Title: Homo sapiens GNL3 (Guanine nucleotide-binding protein-like 3) (entries 1 to 229 of 917)

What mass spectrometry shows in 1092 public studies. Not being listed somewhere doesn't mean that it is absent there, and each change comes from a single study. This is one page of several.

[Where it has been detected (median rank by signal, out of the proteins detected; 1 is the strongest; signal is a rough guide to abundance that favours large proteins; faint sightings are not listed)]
- MUTZ-3 cells [no. 270 of 4200 (1 study)]
- prostate tumor orthograft (Homo sapiens with Mus musculus) [no. 260 of 3000 (1 study)]
- MDA-MB-231-LM2 cells [no. 390 of 5600 (1 study)]
- MO3.13 cells [no. 240 of 2000 (3 studies, 74 to 760)]
- Flp-In 293 cells [no. 490 of 7700 (1 study)]
- HEK293 Flp-In cells [no. 520 of 8400 (1 study)]
- NCI-H929 cells [no. 540 of 8500 (1 study)]
- cultured breast cell line [no. 490 of 6900 (1 study)]
- Flp-In T-REx 293 cells [no. 560 of 8300 (1 study)]
- soleus muscle [no. 470 of 5800 (1 study)]
- SF188 cells [no. 330 of 2800 (1 study)]
- VM-Cub-1 cells [no. 310 of 2400 (1 study)]
- 293T cells (Homo sapiens with Severe acute respiratory syndrome coronavirus 2) [no. 560 of 7600 (1 study)]
- ES-2 cells [no. 450 of 4800 (1 study)]
- fibroblasts (Homo sapiens with Human betaherpesvirus 5) [no. 540 of 6900 (1 study)]
- MEL202 R625G-DEG cells [no. 620 of 7900 (1 study)]
- RCC4 cells [no. 560 of 6300 (1 study)]
- SCaBER cells [no. 530 of 5400 (1 study)]
- KYSE-270 cells [no. 650 of 8300 (1 study)]
- D283 Med cells [no. 710 of 9600 (1 study)]
- N/TERT-1 keratinocytes [no. 610 of 6900 (1 study)]
- RC-K8 cells [no. 650 of 7800 (1 study)]
- IGROV1 cells [no. 540 of 5200 (1 study)]
- lymphoma cell lines [no. 720 of 9100 (1 study)]
- low-grade serous ovarian cancer cells [no. 440 of 3400 (1 study)]
- colon cancer cells [no. 600 of 6100 (1 study)]
- ovarian clear cell carcinoma cells [no. 600 of 6100 (1 study)]
- VL-17A cells [no. 610 of 6100 (1 study)]
- prostate cancer cells [no. 670 of 7100 (3 studies, 420 to 920)]
- RD cells (Homo sapiens with Enterovirus A71) [no. 410 of 2600 (1 study)]
- embryonic stem cells [no. 680 of 7100 (6 studies, 420 to 1200)]
- LS180 cells [no. 890 of 11000 (1 study)]
- cancer cell lines [no. 720 of 6900 (2 studies, 620 to 810)]
- MelJuSo cells [no. 610 of 5000 (2 studies, 540 to 680)]
- PSN1 cells [no. 820 of 8900 (1 study)]
- iPSC-derived cardiac cells [no. 720 of 6800 (1 study)]
- K029A cells [no. 710 of 6600 (1 study)]
- LNCaP cells [no. 620 of 5000 (8 studies, middle half 500 to 780)]
- HD-MB03 cells [no. 580 of 4300 (2 studies, 420 to 750)]
- KM12 cells [no. 660 of 5500 (2 studies, 570 to 750)]
- 293T cells [no. 650 of 5400 (2 studies, 540 to 760)]
- SUM159PT cells [no. 670 of 5600 (6 studies, 410 to 1200)]
- RKO cells [no. 650 of 5200 (9 studies, middle half 570 to 850)]
- SK-N-BE(2) cells (Homo sapiens with Human alphaherpesvirus 3) [no. 690 of 5600 (1 study)]
- CHP-212 cells [no. 400 of 1900 (1 study)]
- AGS cells [no. 690 of 5300 (3 studies, 650 to 1500)]
- SK-BR-3 cells [no. 710 of 5600 (3 studies, 460 to 1400)]
- GP2d cells [no. 750 of 6200 (1 study)]
- cultured cancer cells [no. 870 of 8300 (1 study)]
- A549 cells (Homo sapiens with Human adenovirus C serotype 5) [no. 720 of 5600 (1 study)]
- SW480 cells [no. 780 of 6500 (9 studies, middle half 710 to 1000)]
- LS1034 cells [no. 860 of 7900 (1 study)]
- HAP1 cells [no. 820 of 7000 (12 studies, middle half 620 to 910)]
- MD55A3 cells [no. 860 of 7700 (1 study)]
- LUHMES cells [no. 690 of 4700 (2 studies, 610 to 770)]
- HEK293T cells [no. 720 of 5100 (48 studies, middle half 510 to 920)]
- HBLAK cells [no. 500 of 2400 (1 study)]
- KCNR cells [no. 950 of 8700 (1 study)]
- 1BR3-hTERT cells [no. 880 of 7400 (1 study)]
- luminal progenitor cells [no. 780 of 5800 (1 study)]
- PLB-985 cells [no. 800 of 5900 (1 study)]
- T-REx-293 cells [no. 870 of 7100 (2 studies, 760 to 990)]
- Huh7 cells (Homo sapiens with Severe acute respiratory syndrome coronavirus 2) [no. 800 of 5900 (2 studies, 630 to 970)]
- RD cells [no. 920 of 7700 (2 studies, 730 to 1100)]
- HEK293 cells [no. 790 of 5500 (51 studies, middle half 610 to 1000)]
- OV231 cells [no. 900 of 7200 (1 study)]
- triple-negative breast cancer cells [no. 510 of 2300 (1 study)]
- NALM-6 cells [no. 960 of 8100 (1 study)]
- SU.86.86 cells [no. 940 of 7900 (1 study)]
- A375 cells [no. 810 of 5800 (15 studies, middle half 700 to 900)]
- HCT116 cells [no. 780 of 5300 (33 studies, middle half 640 to 990)]
- QBI-293 cells [no. 900 of 7000 (1 study)]
- KMS-34 cells [no. 740 of 4700 (1 study)]
- JJN-3 cells [no. 1000 of 8400 (1 study)]
- induced pluripotent stem cells [no. 900 of 7000 (20 studies, middle half 780 to 1100)]
- SNU-C5 cells (Homo sapiens with Escherichia coli) [no. 1000 of 9100 (1 study)]
- HL-60 cells [no. 740 of 4600 (6 studies, 430 to 1200)]
- gastric cancer cell lines [no. 940 of 7500 (1 study)]
- imBMEP-A cells [no. 650 of 3500 (1 study)]
- Ewing sarcoma xenograft tumors (Homo sapiens with Mus musculus) [no. 820 of 5600 (1 study)]
- RPMI-8226 cells [no. 870 of 6200 (2 studies, 590 to 1100)]
- UM-UC-3 cells [no. 710 of 4100 (2 studies, 500 to 920)]
- LM2 cells [no. 960 of 7400 (1 study)]
- ME-1 cells [no. 850 of 5800 (1 study)]
- 1321N1 cells [no. 1200 of 11000 (1 study)]
- SK-MEL-2 cells [no. 910 of 6600 (1 study)]
- MEG-01 cells [no. 960 of 7300 (2 studies, 790 to 1100)]
- OCI-AML2 cells [no. 820 of 5200 (2 studies, 550 to 1100)]
- PEO1 cells [no. 890 of 6300 (1 study)]
- KBM-7 cells [no. 990 of 7500 (1 study)]
- trophectoderm-like cells [no. 1100 of 8600 (1 study)]
- SNU-C5 cells [no. 1000 of 8000 (1 study)]
- A549 cells (Homo sapiens with Simian adenovirus Y25 with Severe acute respiratory syndrome coronavirus 2) [no. 920 of 6400 (1 study)]
- LP-1 cells [no. 1000 of 8100 (1 study)]
- OVSAHO cells [no. 820 of 5000 (1 study)]
- BLM cells [no. 1000 of 7700 (1 study)]
- OCI-Ly1 cells [no. 1000 of 7900 (1 study)]
- TIG-3 cells [no. 960 of 6700 (1 study)]
- Huh7 cells (Homo sapiens with MERS coronavirus) [no. 970 of 6900 (1 study)]
- SCC13 cells [no. 780 of 4400 (1 study)]
- SK-MEL-28 cells [no. 990 of 7000 (2 studies, 750 to 1200)]
- KM12SM cells [no. 980 of 6700 (1 study)]
- HepAD38 cells [no. 790 of 4400 (1 study)]
- A549-ACE2 cells [no. 910 of 5700 (3 studies, 880 to 1900)]
- OMM2.3 cells [no. 690 of 3300 (1 study)]
- SD-1 cells [no. 910 of 5700 (1 study)]
- GSC456 glioblastoma stem cells [no. 1000 of 7000 (1 study)]
- HSC-6 cells [no. 690 of 3200 (1 study)]
- LPS141 cells [no. 990 of 6600 (1 study)]
- neuroblastoma cells [no. 750 of 3800 (1 study)]
- Kasumi-1 cells [no. 820 of 4500 (3 studies, 510 to 1300)]
- iPS cells [no. 760 of 3800 (4 studies, 670 to 900)]
- H9 embryonic stem cells [no. 830 of 4600 (1 study)]
- A2780 cells [no. 1100 of 7300 (3 studies, 690 to 1500)]
- A549-ACE2 cells (Homo sapiens with Severe acute respiratory syndrome coronavirus 2) [no. 940 of 5700 (3 studies, 920 to 1900)]
- SW620 cells [no. 880 of 5000 (6 studies, 690 to 1000)]
- HT-29 cells [no. 1100 of 7100 (6 studies, 690 to 1300)]
- MDA-MB-435 cells [no. 560 of 2000 (1 study)]
- H1299 cells [no. 960 of 5900 (2 studies, 730 to 1200)]
- JeKo-1 cells [no. 930 of 5500 (1 study)]
- tumor pericytes [no. 940 of 5600 (1 study)]
- SW480 and SW620 cells [no. 760 of 3700 (1 study)]
- urothelial cells (Homo sapiens with BK polyomavirus) [no. 1100 of 7500 (1 study)]
- embryoid bodies [no. 1100 of 7200 (1 study)]
- urothelial cells [no. 1100 of 7500 (1 study)]
- NIH:OVCAR-3 cells [no. 890 of 4900 (1 study)]
- SW1463 cells [no. 1200 of 8600 (1 study)]
- KG-1 cells [no. 990 of 6000 (1 study)]
- KM12C cells [no. 1000 of 6800 (1 study)]
- HEL92.1.7 cells [no. 970 of 5800 (1 study)]
- Patu-T cells [no. 670 of 2800 (1 study)]
- Huh7 cells [no. 1100 of 7200 (11 studies, middle half 990 to 1500)]
- SK-MEL-147 cells [no. 1100 of 8000 (1 study)]
- LM3 cells [no. 940 of 5300 (1 study)]
- T2 cells [no. 880 of 4700 (1 study)]
- kidney tubular epithelial cells [no. 1200 of 9200 (1 study)]
- 451Lu cells [no. 820 of 4000 (1 study)]
- HaCaT cells (Homo sapiens with Human alphaherpesvirus 1) [no. 990 of 5800 (1 study)]
- Hs 578T cells [no. 990 of 5600 (2 studies, 840 to 1100)]
- A549 cells [no. 1000 of 6300 (28 studies, middle half 900 to 1500)]
- MCF10A cells [no. 890 of 4500 (10 studies, middle half 850 to 1400)]
- MCF7 and T47D cells [no. 1100 of 7400 (1 study)]
- dermal microvascular endothelial cells [no. 1100 of 6700 (2 studies, 920 to 1300)]
- HUVEC-CS cells [no. 1000 of 5900 (1 study)]
- Burkitt lymphoma tumor [no. 930 of 4900 (1 study)]
- A549-hACE2 cells (Homo sapiens with Severe acute respiratory syndrome coronavirus 2) [no. 1100 of 6700 (1 study)]
- U937 cells [no. 980 of 5400 (6 studies, 500 to 1300)]
- SKM-1 cells [no. 1000 of 6000 (1 study)]
- urothelial tumoroids [no. 830 of 3800 (1 study)]
- DU145 cells [no. 1100 of 6200 (2 studies, 980 to 1200)]
- MIA PaCa-2 cells [no. 970 of 5200 (12 studies, middle half 780 to 1200)]
- MOLM-13 cells [no. 1000 of 5800 (3 studies, 740 to 1400)]
- T24 cells [no. 1100 of 6400 (2 studies)]
- BE(2)-C cells [no. 1000 of 5400 (2 studies, 850 to 1200)]
- KG-1a cells [no. 1100 of 6000 (1 study)]
- MM6 cells [no. 1100 of 5900 (1 study)]
- A431/CCKBR cells [no. 810 of 3500 (1 study)]
- giant cell tumor of bone cells [no. 1200 of 7000 (1 study)]
- CD4+ T cells [no. 1200 of 7700 (3 studies, 560 to 1700)]
- hTERT RPE-1 cells [no. 1200 of 7100 (3 studies, 990 to 1300)]
- RS4;11 cells [no. 1000 of 5800 (1 study)]
- Panc 10.05 cells [no. 1000 of 5500 (1 study)]
- AMO-1 cells [no. 870 of 3900 (2 studies, 440 to 1300)]
- HMC3 cells [no. 1200 of 8100 (2 studies, 1000 to 1500)]
- H460 cells [no. 960 of 4800 (2 studies, 940 to 980)]
- HepG2 cells [no. 1100 of 5800 (21 studies, middle half 840 to 1200)]
- Caco-2 cells (Homo sapiens with Severe acute respiratory syndrome coronavirus 2) [no. 990 of 5100 (4 studies, 620 to 1500)]
- mesangial cells [no. 1200 of 6800 (1 study)]
- OPM-2 cells [no. 1300 of 8100 (1 study)]
- SIG-M5 cells [no. 1100 of 5800 (1 study)]
- low-grade serous ovarian carcinoma cell lines [no. 1100 of 5500 (1 study)]
- DAOY cells [no. 1100 of 5900 (2 studies, 700 to 1500)]
- OVCAR-3 cells [no. 1300 of 8700 (2 studies, 1300 to 1400)]
- T-ALL cells [no. 1000 of 4800 (2 studies, 880 to 1100)]
- SK-N-BE(2) cells [no. 1200 of 6600 (2 studies, 640 to 1700)]
- Panc-1 cells [no. 1200 of 6600 (5 studies, 1100 to 1700)]
- A549-hACE2 cells [no. 1200 of 6700 (1 study)]
- hESC-derived organoids [no. 1200 of 7200 (1 study)]
- U1 cells (Homo sapiens with Human immunodeficiency virus 1) [no. 1200 of 6400 (1 study)]
- HBEC3-KT cells [no. 1000 of 4600 (1 study)]
- OCI-AML5 cells [no. 1100 of 5900 (1 study)]
- BJ-5ta cells [no. 1200 of 6400 (1 study)]
- SQ20B cells [no. 840 of 3200 (1 study)]
- SK-N-BE(2)-C cells [no. 1000 of 4700 (1 study)]
- THP-1 cells [no. 1000 of 5000 (16 studies, middle half 910 to 1400)]
- A549 cells (Homo sapiens with Influenza A virus) [no. 1200 of 7100 (4 studies, 510 to 1700)]
- H4 cells [no. 1100 of 5100 (1 study)]
- THP-1 macrophages (Homo sapiens with Vaccinia virus) [no. 1300 of 7200 (1 study)]
- HEK293T cells (Homo sapiens with Human immunodeficiency virus 1) [no. 420 of 800 (1 study)]
- HEL cells [no. 1100 of 5500 (1 study)]
- DLD-1 cells [no. 930 of 3800 (9 studies, middle half 880 to 1100)]
- PL-21 cells [no. 1100 of 5700 (1 study)]
- proximal tubular epithelial cells [no. 1200 of 6400 (1 study)]
- SH-SY5Y cells [no. 1300 of 7300 (14 studies, middle half 1100 to 1700)]
- ACH-3P cells [no. 770 of 2600 (1 study)]
- WM239A cells [no. 1300 of 7200 (1 study)]
- pluripotent stem cells [no. 1100 of 5600 (1 study)]
- Mast97 cells [no. 1400 of 8700 (1 study)]
- osteosarcoma cells [no. 1300 of 7100 (1 study)]
- NT2-D1 cells [no. 1100 of 4800 (1 study)]
- HFFF-TERT fibroblasts (Homo sapiens with Human betaherpesvirus 5) [no. 1300 of 7000 (2 studies, 1100 to 1500)]
- Expi293F cells [no. 890 of 3400 (1 study)]
- neural progenitor cells [no. 1200 of 6500 (4 studies, 540 to 1800)]
- SK-MEL-239 cells [no. 1000 of 4700 (1 study)]
- ML-2 cells [no. 1200 of 5800 (1 study)]
- mesenchymal stem cells [no. 1200 of 6300 (3 studies, 1200 to 1300)]
- H441 cells [no. 1300 of 7600 (3 studies, 1100 to 2100)]
- LN-229 cells [no. 830 of 2900 (1 study)]
- SKOV3-IP1 cells [no. 1200 of 6300 (1 study)]
- LS174T cells [no. 1100 of 4700 (2 studies)]
- TT cells [no. 1400 of 8100 (1 study)]
- K562 cells [no. 1200 of 5900 (23 studies, middle half 880 to 1400)]
- HEK293T cells (Homo sapiens with Human immunodeficiency virus 2) [no. 470 of 890 (1 study)]
- A1847 cells [no. 1000 of 4400 (1 study)]
- VCaP cells [no. 1300 of 6300 (2 studies, 1000 to 1500)]
- NCI-H1568 cells [no. 1300 of 7200 (1 study)]
- renal proximal tubular epithelial cells [no. 1400 of 7500 (1 study)]
- OMM2.5 cells [no. 920 of 3400 (1 study)]
- CD34+ hematopoietic stem/progenitor cells [no. 1300 of 7000 (1 study)]
- AC16 cells (Homo sapiens with Severe acute respiratory syndrome coronavirus 2) [no. 1100 of 4400 (1 study)]
- breast [no. 1200 of 5900 (1 study)]
- renal proximal tubular epithelial cells (Homo sapiens with BK polyomavirus) [no. 1400 of 7500 (1 study)]
- EBC-1 cells [no. 1400 of 7100 (1 study)]
- 92-1 cells [no. 890 of 2900 (1 study)]
- MDA-MB-468 cells [no. 1200 of 5600 (5 studies, 510 to 1800)]
- A431 cells [no. 1500 of 7900 (3 studies, 320 to 1500)]
- OVCAR-8 cells [no. 1300 of 6000 (3 studies, 1200 to 1600)]
- 22Rv1 cells [no. 1200 of 5100 (9 studies, middle half 1200 to 1400)]
- diffuse intrinsic pontine glioma cells [no. 850 of 2600 (1 study)]